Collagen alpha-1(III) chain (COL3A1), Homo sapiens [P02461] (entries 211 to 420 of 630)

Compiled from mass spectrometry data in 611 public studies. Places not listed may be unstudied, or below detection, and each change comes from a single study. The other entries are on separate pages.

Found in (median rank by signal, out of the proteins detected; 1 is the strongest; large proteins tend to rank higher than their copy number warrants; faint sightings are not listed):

* colorectal tumor [#1300 of 5100 (4 studies, 270 to 3600)]
* pancreatic tumor epithelium [#1000 of 3200 (1 study)]
* liver sinusoidal endothelial cells [#1500 of 6800 (1 study)]
* ileum [#1100 of 3500 (1 study)]
* uterosacral ligament [#540 of 870 (1 study)]
* bronchoalveolar lavage fluid (Homo sapiens with Severe acute respiratory syndrome coronavirus 2) [#500 of 720 (1 study)]
* gastric tumor tissue [#720 of 1500 (1 study)]
* bone marrow mesenchymal stem cells [#1400 of 5500 (2 studies, 800 to 2000)]
* type 1 skeletal muscle fibers [#820 of 1900 (1 study)]
* MO3.13 cells [#820 of 1800 (4 studies, 390 to 1500)]
* testis [#1200 of 3900 (2 studies, 120 to 2300)]
* aqueous humor [#760 of 1500 (2 studies, 670 to 840)]
* SK-N-SH cells (Homo sapiens with West Nile virus) [#1100 of 3200 (1 study)]
* myoblasts [#1000 of 2700 (2 studies, 800 to 1300)]
* cancer-associated fibroblasts [#1600 of 6700 (2 studies, 200 to 3100)]
* HFF-1 cells (Homo sapiens with Monkeypox virus) [#1100 of 3000 (1 study)]
* left ventricle [#1500 of 5300 (4 studies, 480 to 2200)]
* adipocytes [#1300 of 3700 (2 studies, 1100 to 1500)]
* carotid artery [#970 of 2200 (1 study)]
* myoblasts (Homo sapiens with Zika virus) [#1200 of 3300 (1 study)]
* soleus muscle [#1400 of 4700 (2 studies, 820 to 2100)]
* OV231 cells [#1800 of 7200 (1 study)]
* drain fluid [#830 of 1500 (1 study)]
* bronchoalveolar lavage fluid [#960 of 2000 (1 study)]
* articular chondrocytes [#1900 of 7200 (1 study)]
* TIG-3 cells [#1800 of 6700 (1 study)]
* epidermis of skin equivalent [#1400 of 3700 (1 study)]
* reticulocytes [#760 of 1200 (1 study)]
* hippocampal graft (Homo sapiens with Mus musculus) [#2000 of 7600 (1 study)]
* cancer cell lines [#2000 of 7300 (1 study)]
* naive pluripotent stem cells [#1600 of 4300 (1 study)]
* intermediate monocytes [#1600 of 4100 (1 study)]
* liver [#1800 of 5100 (11 studies, middle half 1000 to 1900)]
* uterine fluid [#1200 of 2400 (1 study)]
* cardiac microtissue [#1500 of 3300 (1 study)]
* kidney [#1700 of 4200 (4 studies, 540 to 3600)]
* osteoblasts [#2200 of 7100 (1 study)]
* craniopharyngioma [#1600 of 3600 (1 study)]
* HFE145 cells [#1300 of 2400 (1 study)]
* teratoma [#1500 of 3400 (1 study)]
* hTERT-BJ-5ta fibroblasts [#1300 of 2300 (1 study)]
* A2780 cells [#2300 of 7300 (3 studies, 1300 to 2500)]
* tumor interstitial fluid [#1300 of 2200 (1 study)]
* placental villi (Homo sapiens with Zika virus) [#1500 of 3200 (1 study)]
* BJ-5ta cells [#2200 of 6400 (1 study)]
* iris [#1400 of 2800 (1 study)]
* heart left ventricle [#2000 of 5500 (3 studies, 730 to 2500)]
* meibomian gland carcinoma cells [#1700 of 3800 (1 study)]
* CHP-212 cells [#1200 of 1900 (1 study)]
* gastric cancer cell lines [#2600 of 7500 (1 study)]
* SK-N-SH cells (Homo sapiens with Japanese encephalitis virus) [#1700 of 3200 (1 study)]
* cerebral cortex [#2200 of 5600 (1 study)]
* gingival fibroblasts (Homo sapiens with Human alphaherpesvirus 1) [#2200 of 5200 (1 study)]
* DAOY cells [#2400 of 5900 (2 studies, 1600 to 3200)]
* NCH82 cells [#1600 of 2600 (1 study)]
* retinal pigment epithelium [#2700 of 7100 (1 study)]
* pancreatic duct-like organoids [#2100 of 4200 (1 study)]
* brainstem [#2100 of 4000 (1 study)]
* white matter [#2100 of 4000 (2 studies, 690 to 3500)]
* valve interstitial cells [#2900 of 7600 (1 study)]
* WPMY-1 cells [#1800 of 3100 (1 study)]
* brain [#2200 of 4500 (2 studies, 1500 to 3000)]
* placental villi [#1900 of 3200 (1 study)]
* colon mucosa [#2200 of 4100 (2 studies)]
* HFFF-TERT fibroblasts (Homo sapiens with human cytomegalovirus) [#2600 of 5800 (1 study)]
* T47D cells [#2400 of 4800 (1 study)]
* granulosa cells [#2100 of 3400 (1 study)]
* pancreatic cancer cells [#2300 of 4000 (1 study)]
* HLE-B3 cells [#2500 of 4600 (1 study)]
* blood outgrowth endothelial cells [#3400 of 8300 (1 study)]
* AC16 cells (Homo sapiens with Severe acute respiratory syndrome coronavirus 2) [#2500 of 4400 (1 study)]
* T cells [#2400 of 4000 (1 study)]
* NCI-H1650 cells [#2200 of 3300 (1 study)]
* iPSC-derived astrocytes [#3200 of 6900 (3 studies, 2400 to 3900)]
* iPSC-derived endothelial cells [#3200 of 6700 (1 study)]
* cardiac endothelial cells [#3600 of 8400 (1 study)]
* PSN1 cells [#3800 of 8900 (1 study)]
* substantia nigra [#2900 of 5200 (1 study)]
* iPSC-derived retinal pigment epithelium [#3500 of 7600 (1 study)]
* LX-2 cells [#3500 of 7300 (2 studies, 3200 to 3700)]
* bronchial epithelial cells [#2500 of 3700 (1 study)]
* HUVEC [#3300 of 6400 (2 studies, 3000 to 3600)]
* stem cell-derived islets [#2900 of 4700 (1 study)]
* left atrium [#3100 of 5300 (1 study)]
* embryonic stem cells [#4200 of 9000 (1 study)]
* A375 cells [#3500 of 6200 (1 study)]
* U2OS cells [#3700 of 6700 (2 studies, 2900 to 4500)]
* H4 cells [#3300 of 5100 (1 study)]
* Ishikawa cells [#3800 of 6800 (1 study)]
* IMR-90 cells [#4100 of 7500 (1 study)]
* fibroblasts (Homo sapiens with Human betaherpesvirus 5) [#3900 of 6900 (1 study)]
* astrocytes (Homo sapiens with Human immunodeficiency virus 1 with Severe acute respiratory syndrome coronavirus 2) [#3600 of 5600 (1 study)]
* Merkel cell carcinoma xenograft tumor (Homo sapiens with Mus musculus) [#4900 of 11000 (1 study)]
* lung endothelial cells [#4500 of 8500 (1 study)]
* aortic endothelial cells [#4600 of 8600 (1 study)]
* pericytes (Homo sapiens with Severe acute respiratory syndrome coronavirus 2) [#4100 of 6500 (1 study)]
* pericytes (Homo sapiens with Human immunodeficiency virus 1 with Severe acute respiratory syndrome coronavirus 2) [#4100 of 6500 (1 study)]
* K562 cells [#4000 of 6100 (1 study)]
* kidney endothelial cells [#4800 of 8500 (1 study)]
* telencephalic organoids [#4100 of 5900 (1 study)]
* LPS141 cells [#4800 of 8200 (1 study)]
* pericytes [#4400 of 6500 (1 study)]
* brain endothelial cells [#5100 of 8500 (1 study)]
* endothelial colony forming cells [#5100 of 8300 (1 study)]
* THP-1 macrophages (Homo sapiens with Vaccinia virus) [#4800 of 7200 (1 study)]
* Ewing sarcoma cells [#4900 of 7300 (1 study)]
* HEK293 cells [#6000 of 8900 (3 studies, 650 to 6300)]
* Mast97 cells [#6100 of 8700 (1 study)]

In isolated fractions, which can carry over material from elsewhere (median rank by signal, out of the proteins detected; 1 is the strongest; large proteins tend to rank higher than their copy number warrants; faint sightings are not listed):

* adipocytes, culture medium [#3 of 1600 (1 study)]
* amniotic mesenchymal stem cells, culture medium [#5 of 970 (1 study)]
* lung, insoluble fraction [#8 of 1400 (1 study)]
* cancer-associated fibroblasts, culture medium [#10 of 2300 (2 studies, 6 to 15)]
* blood vessel organoids, secretome [#6 of 510 (1 study)]
* mesenchymal stromal cells, extracellular vesicles [#14 of 2200 (1 study)]
* adipocytes, mitochondria [#14 of 2000 (1 study)]
* dermal fibroblasts, culture medium [#8 of 540 (3 studies, 4 to 200)]
* kidney tubulointerstitium, extracellular matrix-enriched fraction [#14 of 1500 (1 study)]
* mesenchymal stem cells, culture medium [#11 of 950 (1 study)]
* adipose-derived mesenchymal stem cells, culture medium [#6 of 270 (1 study)]
* adipose-derived mesenchymal stromal cells, culture medium [#12 of 870 (4 studies, 9 to 27)]
* IMR-90 cells, culture medium [#7 of 270 (1 study)]
* stem cells from human exfoliated deciduous teeth, culture medium [#21 of 2100 (1 study)]
* engineered vascular tissue, ECM-enriched extract (guanidine) [#51 of 7800 (1 study)]
* ASC52telo cells, extracellular vesicles [#36 of 3700 (1 study)]
* bone marrow mesenchymal stromal cells, culture medium [#20 of 1100 (2 studies, 12 to 28)]
* fibroblasts, culture medium [#15 of 620 (1 study)]
* 3D bone model, culture medium [#37 of 2300 (1 study)]
* iPSC-derived cardiomyocytes, culture medium [#31 of 1500 (1 study)]
* adipose-derived stem cells, culture medium [#21 of 700 (1 study)]
* endometrial stromal cells, culture medium [#20 of 620 (1 study)]
* mesenchymal stromal cells, culture medium [#10 of 150 (1 study)]
* palmar fascia, decellularized extracellular matrix [#17 of 430 (1 study)]
* dermis, guanidine-extractable matrix [#10 of 140 (1 study)]
* glomerulus, extracellular matrix-enriched fraction [#28 of 1100 (1 study)]
* skin fibroblasts, extracellular vesicles [#20 of 520 (1 study)]
* osteochondral explant culture medium, culture medium [#24 of 450 (1 study)]
* MRC-5 cells, extracellular vesicles [#36 of 860 (2 studies, 13 to 59)]
* cardiac progenitor cells, extracellular vesicles [#40 of 960 (2 studies, 38 to 41)]
* pancreatic stellate cells, culture medium [#62 of 2100 (1 study)]
* AC16 cells, extracellular vesicles [#61 of 2000 (1 study)]
* myotubes, culture medium [#72 of 2500 (1 study)]
* dental pulp stem cells, culture medium [#71 of 2300 (1 study)]
* breast fibroblasts, extracellular vesicles [#51 of 1100 (1 study)]
* amniotic fluid, depleted of abundant proteins (Homo sapiens with Human cytomegalovirus) [#52 of 960 (1 study)]
* bone marrow mesenchymal stem cells, culture medium [#46 of 760 (2 studies, 28 to 65)]
* Achilles tendon, interfascicular matrix [#17 of 95 (1 study)]
* BT-549 cells, extracellular vesicles [#19 of 110 (1 study)]
* cardiac fibroblasts, culture medium [#24 of 160 (1 study)]
* vascular smooth muscle cells, extracellular vesicles [#54 of 740 (1 study)]
* brain tumor, extracellular matrix [#37 of 340 (1 study)]
* amniotic epithelial cells, culture medium [#60 of 890 (1 study)]
* cancer-associated myofibroblasts, culture medium [#66 of 1000 (1 study)]
* Wharton's jelly mesenchymal stem cells, culture medium [#23 of 120 (1 study)]
* liver, RIPA-insoluble fraction [#83 of 1600 (1 study)]
* H522 cells, culture medium [#81 of 1300 (1 study)]
* anterior tibialis tendon, interfascicular matrix [#24 of 110 (1 study)]
* articular cartilage explants, culture medium [#49 of 460 (1 study)]
* Achilles tendon, fascicles [#18 of 59 (1 study)]
* dermis, salt-extractable matrix [#60 of 640 (1 study)]
* cerebral organoids, extracellular vesicles [#90 of 1300 (1 study)]
* HS-5 cells, culture medium [#110 of 1900 (1 study)]
* skin, soluble ECM extract [#73 of 700 (1 study)]
* LN-18 cells, culture medium [#64 of 510 (1 study)]
* WI-26 fibroblasts, culture medium [#130 of 2000 (1 study)]
* ovary, extracellular matrix-enriched fraction [#43 of 220 (1 study)]
* fimbria, extracellular matrix-enriched fraction [#32 of 110 (1 study)]
* RL95-2 cells, extracellular vesicles [#110 of 1400 (1 study)]
* trophectoderm stem cells, cell surface [#100 of 1000 (1 study)]
* umbilical vein endothelial cells, culture medium [#36 of 120 (1 study)]
* frontal cortex, extracellular matrix [#99 of 900 (1 study)]
* placenta, extracellular matrix [#110 of 1100 (1 study)]
* lung, extracellular matrix [#63 of 320 (1 study)]
* hBMSC-TERT cells, culture medium [#49 of 180 (1 study)]
* pancreatic cells, culture medium [#70 of 370 (1 study)]
* prefrontal cortex, extracellular matrix [#75 of 350 (1 study)]
* kidney organoids, extracellular matrix [#250 of 3500 (1 study)]
* Caco-2 cells, culture medium [#190 of 2000 (1 study)]
* kidney tubulointerstitium, cellular fraction [#190 of 2000 (1 study)]
* lung, soluble fraction [#220 of 2300 (1 study)]
* ascites, extracellular vesicles [#180 of 1500 (1 study)]
* lung cancer cell lines, culture medium [#310 of 4100 (1 study)]
* ascites, depleted of abundant proteins [#97 of 420 (1 study)]
* engineered vascular tissue, soluble extract [#450 of 8100 (1 study)]
* omentum, extracellular matrix [#140 of 730 (1 study)]
* lung fibroblasts, extracellular matrix [#150 of 850 (1 study)]
* brain microvascular endothelial cells, extracellular vesicles [#250 of 2200 (2 studies, 77 to 430)]
* breast, extracellular matrix [#130 of 540 (1 study)]
* cerebellum, extracellular matrix [#110 of 390 (1 study)]
* spinal microtissues, culture medium [#160 of 830 (1 study)]
* fibroblasts, organelles [#460 of 6700 (1 study)]
* THP-1 cells, culture medium [#260 of 2000 (1 study)]
* HUVEC, extracellular matrix deposit [#250 of 1700 (1 study)]
* HUVEC, culture medium [#350 of 3100 (1 study)]
* pancreatic cancer cell lines, culture medium [#410 of 4100 (1 study)]
* amniotic fluid, extracellular vesicles [#400 of 3400 (2 studies, 380 to 430)]
* fibroblasts, mitochondria [#350 of 2300 (1 study)]
* cerebral cortex, microvessels [#660 of 6100 (1 study)]
* fibroblasts, nucleus [#710 of 6600 (1 study)]
* blood plasma, depleted of abundant proteins [#280 of 1000 (3 studies, 130 to 700)]
* cerebrospinal fluid, bead-enriched fraction [#260 of 880 (1 study)]
* blood serum, depleted of abundant proteins [#320 of 1200 (1 study)]
* skin, cellular extract [#350 of 1500 (1 study)]
* fibroblasts, organelles (Homo sapiens with Murine respirovirus) [#750 of 6700 (1 study)]
* blood, depleted of abundant proteins [#310 of 1100 (1 study)]
* urine, extracellular vesicles [#530 of 2800 (2 studies, 490 to 580)]
* PANC-1 cells, culture medium [#360 of 1200 (1 study)]
* iPSC-derived cardiac fibroblast matrix, decellularized extracellular matrix [#800 of 5700 (1 study)]
* fibroblasts, nucleus (Homo sapiens with Murine respirovirus) [#970 of 6600 (1 study)]
* MDA-MB-231 cells, culture medium [#660 of 3000 (1 study)]
* U2OS cells, mitochondria [#560 of 2100 (1 study)]